**Mus musculus Histone H1.5 (H1-5) (entries 1 to 293 of 587)**

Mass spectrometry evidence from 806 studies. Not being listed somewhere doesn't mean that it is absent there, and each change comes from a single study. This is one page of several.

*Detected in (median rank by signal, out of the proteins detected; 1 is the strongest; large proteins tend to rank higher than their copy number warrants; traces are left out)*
  inhibitory forebrain neurons — no. 3 of 3800 (1 study)
  spleen B cells — no. 6 of 5900 (2 studies, 6 to 7)
  bone marrow pro/pre-B cells — no. 8 of 4200 (1 study)
  MEF cells — no. 9 of 5100 (1 study)
  splenic marginal zone B cells — no. 9 of 4900 (1 study)
  marginal zone B cells — no. 9 of 4900 (1 study)
  thymus — no. 12 of 7900 (2 studies, 9 to 14)
  leukemia stem cells — no. 10 of 6100 (2 studies, 10 to 11)
  splenic red pulp macrophages — no. 12 of 6400 (1 study)
  naive CD8+ T cells — no. 10 of 4700 (2 studies, 10 to 11)
  pelvis — no. 12 of 6100 (1 study)
  forearm bone — no. 13 of 6400 (1 study)
  lineage-negative bone marrow cells — no. 11 of 4000 (1 study)
  preMegE bone marrow progenitors — no. 13 of 4200 (1 study)
  hematopoietic progenitor cells — no. 17 of 6600 (1 study)
  paw skin — no. 18 of 6900 (2 studies, 13 to 22)
  natural killer cells — no. 14 of 4600 (2 studies, 12 to 17)
  T cells — no. 16 of 5100 (4 studies, 6 to 140)
  muscle stem cells — no. 18 of 5900 (2 studies, 14 to 22)
  bone marrow neutrophils — no. 15 of 4000 (3 studies, 9 to 82)
  pancreatic cancer cells — no. 20 of 7100 (1 study)
  cortical projection neurons — no. 9 of 1400 (1 study)
  spinal cord macrophages — no. 22 of 8400 (1 study)
  BMA3.1A7 cells — no. 18 of 5500 (1 study)
  mast cells — no. 20 of 6600 (1 study)
  bone marrow stromal cells — no. 7 of 800 (1 study)
  calvaria — no. 17 of 4600 (1 study)
  abscess interface (Mus musculus with Staphylococcus aureus) — no. 12 of 2200 (1 study)
  kidney abscess (Mus musculus with Staphylococcus aureus) — no. 12 of 2100 (1 study)
  peritoneal macrophages — no. 22 of 6800 (1 study)
  preCFU-E bone marrow progenitors — no. 18 of 4400 (1 study)
  γδT17 cells — no. 22 of 6100 (1 study)
  bone marrow — no. 16 of 2600 (5 studies, 12 to 750)
  Neuro-2a cells — no. 19 of 3500 (3 studies, 8 to 23)
  hepatoma cells — no. 31 of 8600 (1 study)
  B cells — no. 26 of 6000 (3 studies, 7 to 4800)
  splenic CD4+ T cells — no. 14 of 1700 (1 study)
  IMG microglial cells — no. 30 of 7700 (2 studies, 22 to 39)
  bone marrow monocytes — no. 23 of 4100 (1 study)
  Hoxb8 progenitor cells — no. 26 of 4800 (1 study)
  peritoneal exudate cells — no. 26 of 4700 (1 study)
  intestinal epithelial cells — no. 35 of 7300 (1 study)
  cytotoxic T cells — no. 34 of 6600 (5 studies, 27 to 72)
  forebrain excitatory neurons — no. 29 of 4700 (1 study)
  spinal cord stem cell cultures — no. 31 of 4900 (1 study)
  J774A.1 cells — no. 26 of 3200 (2 studies, 21 to 31)
  blood myeloid cells — no. 36 of 6000 (1 study)
  AML cells — no. 35 of 5600 (1 study)
  small intestine epithelium — no. 31 of 4200 (2 studies, 24 to 38)
  cultured microglia — no. 40 of 7000 (1 study)
  liver-recruited macrophages — no. 34 of 4600 (1 study)
  cortical GFP-negative cells — no. 32 of 3900 (2 studies, 17 to 46)
  Pfa1 cells — no. 32 of 4100 (1 study)
  macrophages — no. 39 of 5500 (2 studies, 35 to 43)
  Th17 cells — no. 37 of 4600 (2 studies, 36 to 38)
  Pfa1 embryonic fibroblasts — no. 24 of 1900 (1 study)
  preosteoclasts — no. 41 of 5600 (1 study)
  induced regulatory T cells — no. 34 of 3800 (1 study)
  colon crypt stem cells — no. 23 of 1600 (1 study)
  spleen — no. 48 of 6600 (11 studies, middle half 24 to 190)
  Hoxb8-derived neutrophils — no. 38 of 3900 (1 study)
  intestine — no. 53 of 7600 (3 studies, 19 to 920)
  RAW264.7 cells — no. 41 of 3800 (6 studies, 24 to 240)
  AML12 cells — no. 52 of 5600 (2 studies, 44 to 60)
  Hoxb8-FL cells — no. 38 of 2600 (1 study)
  activated B cells — no. 67 of 7800 (2 studies, 16 to 120)
  CD8+ T cells — no. 63 of 6500 (15 studies, middle half 16 to 120)
  CD4+ T cells — no. 61 of 6100 (9 studies, middle half 18 to 340)
  kidney cortex — no. 33 of 1800 (1 study)
  colon absorptive progenitor cells — no. 32 of 1600 (1 study)
  T-cell blasts — no. 52 of 4100 (1 study)
  cardiac outflow tract — no. 65 of 6200 (1 study)
  primary myoblasts — no. 59 of 5000 (2 studies, 45 to 73)
  colon enterocytes — no. 33 of 1500 (1 study)
  colon secretory progenitor cells — no. 30 of 1100 (1 study)
  EpH4 cells — no. 38 of 1800 (1 study)
  CGR8 cells — no. 70 of 6000 (1 study)
  kidney glomerulus — no. 86 of 8800 (1 study)
  pancreatic epithelial cells — no. 68 of 5400 (1 study)
  Paneth cells — no. 64 of 4600 (1 study)
  neural retina — no. 76 of 6200 (2 studies, 21 to 130)
  LSK hematopoietic stem and progenitor cells — no. 38 of 1500 (1 study)
  cortical thymic epithelial cells — no. 53 of 2900 (1 study)
  pluripotent stem cells — no. 82 of 7000 (1 study)
  mIMCD-3 cells — no. 72 of 5100 (2 studies, 51 to 94)
  C2C12 cells — no. 80 of 6100 (2 studies, 15 to 140)
  hematopoietic stem cells — no. 41 of 1500 (3 studies, 9 to 97)
  glomerular endothelial cells — no. 69 of 4000 (1 study)
  intestinal organoids — no. 74 of 4600 (3 studies, 8 to 77)
  blood progenitor cells — no. 100 of 8300 (1 study)
  glomeruli — no. 110 of 9700 (1 study)
  tenocytes — no. 90 of 6200 (1 study)
  gonadal white adipocytes — no. 100 of 7600 (1 study)
  immortalized bone marrow-derived macrophages — no. 78 of 4400 (5 studies, 28 to 1600)
  colon tuft cells — no. 34 of 830 (1 study)
  Th2 cells — no. 100 of 7200 (2 studies, 15 to 190)
  colon epithelial cells — no. 86 of 4700 (5 studies, 51 to 470)
  large intestine — no. 110 of 7300 (1 study)
  fibroblasts — no. 90 of 4800 (1 study)
  cortical cultures — no. 68 of 2700 (2 studies, 38 to 97)
  RIL-175 cells — no. 58 of 1900 (1 study)
  cortical cultures (Mus musculus with Human alphaherpesvirus 1) — no. 87 of 4100 (1 study)
  cecal submucosal edema — no. 62 of 2100 (1 study)
  dorsal root ganglion — no. 120 of 7900 (3 studies, 120 to 1500)
  colon epithelium (Mus musculus with Citrobacter rodentium) — no. 110 of 6300 (1 study)
  bone marrow myeloid cells — no. 25 of 300 (1 study)
  cerebellum — no. 88 of 3600 (11 studies, middle half 38 to 200)
  anterior presomitic mesoderm — no. 130 of 7500 (1 study)
  MutuDC cells — no. 120 of 6400 (1 study)
  Paneth cells (Mus musculus with Salmonella enterica) — no. 100 of 4600 (1 study)
  head — no. 120 of 5800 (1 study)
  forebrain — no. 130 of 7600 (1 study)
  bEnd.3 cells — no. 120 of 5300 (2 studies, 88 to 140)
  glomerulus — no. 100 of 4100 (4 studies, 69 to 430)
  posterior presomitic mesoderm — no. 140 of 7400 (1 study)
  sciatic nerve — no. 130 of 6700 (4 studies, 65 to 540)
  nucleus pulposus — no. 100 of 4300 (1 study)
  E0771 cells — no. 120 of 6000 (1 study)
  muscle-tendon junction — no. 95 of 3400 (1 study)
  lens — no. 90 of 3100 (2 studies, 89 to 92)
  mesangial cells — no. 97 of 3500 (1 study)
  CLU177 cells — no. 110 of 4100 (1 study)
  Hoxb8-derived macrophages — no. 120 of 5100 (2 studies, 78 to 160)
  bone marrow-derived macrophages — no. 100 of 3600 (11 studies, middle half 54 to 370)
  LM3 cells — no. 130 of 5800 (1 study)
  RAW264.7 cells (Mus musculus with Streptococcus suis) — no. 91 of 2800 (1 study)
  osteoclasts — no. 100 of 3400 (1 study)
  ear dermis — no. 78 of 2000 (1 study)
  lung neutrophils — no. 110 of 4000 (2 studies, 29 to 190)
  intestinal crypts — no. 110 of 3800 (2 studies, 32 to 190)
  skin — no. 96 of 2600 (4 studies, 35 to 150)
  MC3T3 cells — no. 41 of 480 (1 study)
  somites — no. 160 of 7500 (1 study)
  fetal liver HSPCs — no. 120 of 3800 (1 study)
  microglia — no. 140 of 5600 (10 studies, middle half 48 to 240)
  ileum (Mus musculus with Schistosoma mansoni) — no. 62 of 1100 (1 study)
  tail tendon — no. 92 of 2300 (1 study)
  embryonic cerebral cortex — no. 150 of 6200 (2 studies, 66 to 230)
  circle of Willis — no. 120 of 4000 (1 study)
  J774A.1 cells (Mus musculus with Mycobacterium smegmatis) — no. 41 of 430 (1 study)
  visceral adipose tissue — no. 160 of 6300 (2 studies, 69 to 250)
  Y1 cells — no. 120 of 3400 (1 study)
  bone marrow-derived dendritic cells — no. 110 of 2900 (2 studies, 71 to 140)
  tendon — no. 98 of 2300 (3 studies, 43 to 190)
  embryonic stem cells — no. 150 of 4900 (26 studies, middle half 48 to 290)
  blood basophils — no. 130 of 3700 (1 study)
  intestinal dendritic cells — no. 51 of 580 (1 study)
  lung — no. 160 of 5700 (17 studies, middle half 64 to 790)
  bone marrow inflammatory monocytes — no. 180 of 6700 (1 study)
  liver sinusoidal endothelial cells — no. 190 of 6500 (1 study)
  femur — no. 140 of 3700 (2 studies, 14 to 270)
  neuroblastoma tumor — no. 220 of 8200 (2 studies, 25 to 420)
  heart endothelial cells — no. 72 of 820 (1 study)
  cortical neurons — no. 180 of 4900 (9 studies, middle half 98 to 410)
  blastocyst — no. 160 of 4200 (5 studies, 81 to 400)
  KP-1 cells — no. 160 of 3600 (1 study)
  embryonic fibroblasts — no. 180 of 4800 (26 studies, middle half 38 to 570)
  small intestine — no. 180 of 5200 (3 studies, 89 to 580)
  gastruloids — no. 180 of 5000 (1 study)
  colonic mucus — no. 100 of 1500 (1 study)
  retina — no. 150 of 3000 (16 studies, middle half 54 to 630)
  distal colon — no. 210 of 6000 (1 study)
  gastric epithelial cells — no. 180 of 4400 (1 study)
  primary neurons — no. 260 of 9200 (1 study)
  pancreatic cancer organoids — no. 200 of 5100 (1 study)
  bone marrow-derived macrophages (Mus musculus with Mycobacterium avium) — no. 130 of 2100 (1 study)
  skeletal muscle endothelial cells — no. 80 of 810 (1 study)
  cornea — no. 94 of 1000 (2 studies, 40 to 150)
  pancreatic islets — no. 220 of 5500 (7 studies, 99 to 1500)
  NIH-3T3 cells — no. 190 of 4100 (10 studies, middle half 67 to 320)
  hippocampal neurons — no. 260 of 7300 (2 studies, 220 to 290)
  jejunum — no. 200 of 4500 (4 studies, 26 to 2700)
  immortalized macrophages — no. 180 of 3400 (2 studies, 96 to 260)
  neural stem cells — no. 190 of 3600 (4 studies, 16 to 310)
  Ba/F3 cells — no. 220 of 4900 (3 studies, 220 to 670)
  lung endothelial cells — no. 96 of 900 (1 study)
  proximal colon — no. 250 of 5900 (1 study)
  cecum — no. 210 of 4200 (1 study)
  GT1-7 cells — no. 200 of 3700 (1 study)
  back skin dermis — no. 140 of 1900 (1 study)
  colon (Mus musculus with Citrobacter rodentium) — no. 230 of 4700 (1 study)
  bone marrow-derived dendritic cells (Mus musculus with Murine coronavirus) — no. 170 of 2600 (1 study)
  forepaw — no. 200 of 3500 (1 study)
  trachea — no. 120 of 1300 (1 study)
  lung tumor-derived cells — no. 150 of 1800 (1 study)
  Hepa 1-6 cells — no. 300 of 7800 (1 study)
  pre-B cells — no. 190 of 3000 (2 studies, 47 to 340)
  CT26 cells — no. 160 of 2100 (1 study)
  colon — no. 210 of 3400 (11 studies, middle half 67 to 290)
  neural progenitor cells — no. 180 of 2400 (3 studies, 10 to 680)
  adipose tissue — no. 300 of 6500 (1 study)
  ileum — no. 150 of 1600 (3 studies, 60 to 180)
  alveolar macrophages — no. 250 of 4000 (1 study)
  lymph node T cells — no. 330 of 7000 (1 study)
  naive CD4+ T cells — no. 190 of 2300 (2 studies, 13 to 370)
  3T3-L1 adipocytes — no. 220 of 3000 (1 study)
  BV-2 cells — no. 320 of 6100 (4 studies, 43 to 760)
  myeloid-derived suppressor cells — no. 76 of 340 (1 study)
  subcutaneous white adipose tissue — no. 320 of 6100 (3 studies, 220 to 590)
  cone photoreceptors — no. 140 of 1100 (1 study)
  back skin — no. 260 of 3600 (1 study)
  gonadal adipose tissue — no. 350 of 6400 (1 study)
  MIN6 cells — no. 330 of 5600 (2 studies, 160 to 500)
  monocytic MDSCs — no. 190 of 1900 (1 study)
  C2C12 myotubes — no. 270 of 3800 (3 studies, 130 to 580)
  brain endothelial cells — no. 250 of 3100 (7 studies, 4 to 760)
  spermatogonia — no. 350 of 5900 (2 studies, 330 to 380)
  stomach — no. 410 of 7700 (3 studies, 43 to 950)
  subcutaneous adipose tissue — no. 380 of 6200 (2 studies, 110 to 650)
  peritoneal mast cells — no. 330 of 4700 (1 study)
  olfactory bulb — no. 300 of 3600 (3 studies, 150 to 380)
  prostate — no. 280 of 3100 (2 studies)
  granulosa cells — no. 290 of 3200 (1 study)
  synovial fluid — no. 230 of 2000 (1 study)
  humerus — no. 82 of 240 (1 study)
  flexor digitorum brevis muscle — no. 210 of 1700 (1 study)
  lung tumor — no. 370 of 5000 (2 studies, 160 to 580)
  cornea (Mus musculus with Homo sapiens) — no. 150 of 830 (1 study)
  pancreas — no. 460 of 7400 (2 studies, 220 to 700)
  alveolar type 2 cells — no. 350 of 3700 (1 study)
  retinal progenitor cells — no. 390 of 4700 (1 study)
  LLC cells — no. 420 of 5500 (1 study)
  dendritic cells — no. 140 of 560 (1 study)
  mammary tumor cells — no. 320 of 2800 (2 studies, 22 to 620)
  KPK cells — no. 380 of 3700 (1 study)
  soleus muscle — no. 430 of 4500 (6 studies, 170 to 1000)
  NSC-34 cells — no. 510 of 6300 (1 study)
  dorsal root ganglion macrophages — no. 290 of 1900 (1 study)
  PMJ2-R cells — no. 130 of 370 (1 study)
  kidney tubules — no. 540 of 6100 (2 studies, 520 to 560)
  muscle satellite cells — no. 360 of 2700 (1 study)
  ovary — no. 600 of 6900 (2 studies, 220 to 990)
  thoracic aorta — no. 490 of 4400 (2 studies, 460 to 530)
  lung adenocarcinoma cells — no. 570 of 5500 (1 study)
  saliva — no. 410 of 2700 (1 study)
  suprachiasmatic nucleus — no. 300 of 1500 (1 study)
  bronchoalveolar lavage fluid — no. 340 of 1900 (2 studies, 260 to 420)
  periodontal ligament — no. 180 of 500 (1 study)
  cortical neurons (Mus musculus with West Nile virus) — no. 580 of 4800 (1 study)
  skeletal muscle — no. 480 of 3300 (13 studies, middle half 120 to 1100)
  brainstem — no. 610 of 5000 (2 studies, 370 to 850)
  brown adipose tissue — no. 580 of 4300 (11 studies, middle half 350 to 710)
  spinal cord neural stem cells — no. 680 of 5400 (1 study)
  kidney — no. 720 of 5800 (19 studies, middle half 580 to 1100)
  cardiac endothelial cells — no. 440 of 2100 (1 study)
  hepatocytes — no. 700 of 5300 (4 studies, 270 to 1300)
  Purkinje cells — no. 510 of 2600 (1 study)
  small cell lung cancer cells — no. 760 of 5700 (1 study)
  right atrium — no. 750 of 5500 (2 studies, 490 to 1000)
  extensor digitorum longus muscle — no. 590 of 3400 (2 studies, 370 to 810)
  epididymal white adipose tissue — no. 690 of 4600 (4 studies, 320 to 2200)
  8-cell embryo — no. 640 of 3900 (2 studies, 630 to 640)
  superior mesenteric artery — no. 510 of 2400 (1 study)
  skeletal muscle fibers — no. 400 of 1500 (3 studies, 330 to 1200)
  aorta — no. 620 of 3600 (5 studies, 86 to 860)
  liver endothelial cells — no. 670 of 4100 (1 study)
  sublingual gland — no. 660 of 3900 (1 study)
  embryonic heart ventricle — no. 240 of 500 (1 study)
  morula — no. 630 of 3300 (3 studies, 360 to 970)
  rod photoreceptors — no. 370 of 1100 (1 study)
  left atrium — no. 830 of 5300 (2 studies, 580 to 1100)
  heart — no. 700 of 3500 (32 studies, middle half 570 to 1100)
  feces (microbial community with Mus musculus) — no. 210 of 310 (1 study)
  N9 microglia — no. 950 of 6300 (1 study)
  pulmonary artery smooth muscle cells — no. 570 of 2200 (1 study)
  lymph node fibroblastic reticular cells — no. 640 of 2800 (1 study)
  mixed forebrain culture — no. 710 of 3300 (1 study)
  reprogrammed hepatocytes — no. 770 of 3800 (1 study)
  aortic root — no. 620 of 2400 (1 study)
  dentate gyrus granule cell layer — no. 780 of 3700 (1 study)
  testis — no. 1000 of 6200 (6 studies, 69 to 2600)
  spleen T cells — no. 750 of 3300 (1 study)
  spinal cord — no. 760 of 3300 (5 studies, 420 to 3200)
  frontal cortex — no. 1000 of 5400 (2 studies, 930 to 1100)
  left ventricle — no. 940 of 4700 (6 studies, 260 to 2000)
  brain — no. 1000 of 5800 (31 studies, middle half 560 to 1400)
  heart left ventricle — no. 900 of 4200 (5 studies, 370 to 3400)
  aortic arch — no. 620 of 1900 (2 studies, 90 to 1100)
  midbrain — no. 1100 of 5100 (1 study)
  liver — no. 1100 of 5200 (69 studies, middle half 600 to 1600)
  embryo head — no. 1400 of 7400 (1 study)
  right ventricle — no. 1100 of 4800 (4 studies, 270 to 2300)
  C2C12 myoblasts — no. 680 of 1700 (1 study)
  motor cortex — no. 750 of 2100 (1 study)
  renal proximal tubule cells — no. 760 of 2000 (1 study)
  cortico-hippocampal neurons — no. 1100 of 4000 (1 study)
  nucleus accumbens — no. 710 of 1700 (2 studies, 390 to 1000)
  astrocytes — no. 1500 of 6800 (2 studies, 800 to 2100)
  cerebral cortex — no. 1300 of 5400 (12 studies, middle half 720 to 1700)
  dentate gyrus — no. 1100 of 3800 (2 studies, 450 to 1800)
  quadriceps muscle — no. 1100 of 3700 (2 studies, 710 to 1500)
  diaphragm — no. 1400 of 6100 (1 study)
  cardiomyocytes — no. 810 of 1800 (3 studies, 200 to 860)